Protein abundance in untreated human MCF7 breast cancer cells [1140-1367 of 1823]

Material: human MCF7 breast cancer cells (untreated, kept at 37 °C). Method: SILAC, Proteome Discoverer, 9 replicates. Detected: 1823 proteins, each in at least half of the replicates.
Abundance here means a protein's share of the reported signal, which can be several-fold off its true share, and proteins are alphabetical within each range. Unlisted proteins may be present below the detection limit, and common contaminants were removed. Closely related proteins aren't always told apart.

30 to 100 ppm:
* ACADM
* ADPGK
* ARMC10
* CELF1
* CHP1
* CLNS1A
* CLPTM1
* CRKL
* CRYZ
* DERL1
* DNAJC9
* DYNLL2
* EIF2S2
* EIF3H
* EIF3J
* EIF4G2
* EXD2
* EXOSC7
* EXOSC9
* FDPS
* FKBP8
* FLOT2
* GEMIN5
* GFPT1
* HUWE1
* IDH3G
* IER3IP1
* IFITM3
* IGSF3
* IVD
* LAMB1
* LASP1
* LSS
* MCCC1
* MGMT
* MLEC
* MPDU1
* MRPL10
* MRPL49
* MRPS22
* MRPS23
* MRPS25
* MRPS34
* MTA2
* MTHFD2
* NNT
* NOP16
* OXSR1
* PFDN6
* PGM2
* PLOD3
* PON2
* PPP1CB
* PPP1R10
* PPP4C
* PRPF40A
* PSMB7
* RAB8A
* RAE1
* RPIA
* RPRD1B
* SAR1B
* SCIN
* SDHB
* SEH1L
* SKIC8
* SLC27A2
* SPCS3
* SRP72
* SRSF5
* TARS2
* TATDN1
* TAX1BP3
* TIMM8A
* TST
* U2SURP
* UBE2I
* VDAC3
* VPS45

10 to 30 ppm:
* ABHD10
* ACSL3
* AK3
* ALDH4A1
* ALDH6A1
* AP1S1
* ARPC5L
* ATP5MJ
* ATP6V1C1
* ATXN2L
* BCAS2
* C8orf82
* CAP2
* CGN
* CHERP
* CKAP5
* CLPP
* CNNM4
* COPB2
* CPSF1
* CRIP2
* CSRP1
* CTNNBL1
* CTSA
* CUL1
* CUL2
* CYB5A
* DHX36
* DNM2
* EBNA1BP2
* EMG1
* ERGIC1
* ERLIN2
* ESRP1
* FAM98B
* FKBP1A
* GABARAPL2
* GALNT3
* GLB1
* GNS
* GOLGA2
* HDAC2
* HPCAL1
* HPDL
* HSPBP1
* HYPK
* IDH3B
* IDI1
* IMPDH1
* IPO4
* KGD4
* KPNA1
* LAMP1
* LRPAP1
* LUC7L3
* MACROD1
* MANF
* MBNL1
* MDC1
* ME1
* MESD
* MGST3
* MRPL22
* MRPL24
* MRPL4
* MRPL41
* MRPL46
* MRPL58
* MRTO4
* MSH2
* MT-ND4
* MYDGF
* MYG1
* NCKAP1
* NCOA5
* NDUFB5
* NEDD8
* NELFCD
* NIFK
* NINJ1
* NMT1
* NOP56
* NOSIP
* NPTN
* NUP153
* NUP155
* NUP160
* NUP54
* NUP85
* PABPC4
* PAF1
* PAFAH1B1
* PAIP1
* PDXK
* PELP1
* PFN2
* PICALM
* PLS1
* POP1
* PPP4R3A
* PPP6R3
* PRKACA
* PRKCI
* PTPN1
* PTPN11
* QSOX2
* RBBP5
* RBM8A
* RCOR1
* REEP6
* RHOB
* RIDA
* RPL23A
* RPL26
* RPL34
* RPS6KB1
* SCFD1
* SF3A2
* SMC2
* SMNDC1
* SNRPB2
* SNU13
* SNW1
* SNX5
* SPTBN2
* SPTLC1
* SRI
* STAU1
* STT3B
* STXBP3
* SYAP1
* THOC6
* TIMM50
* TIMM9
* TK1
* TMEM14C
* TRA2A
* TRIP6
* TRMT10C
* TUBB6
* TWF1
* TXNDC17
* UBE2T
* UBXN4
* UGP2
* VASP
* WDR82
* YES1
* ZNF207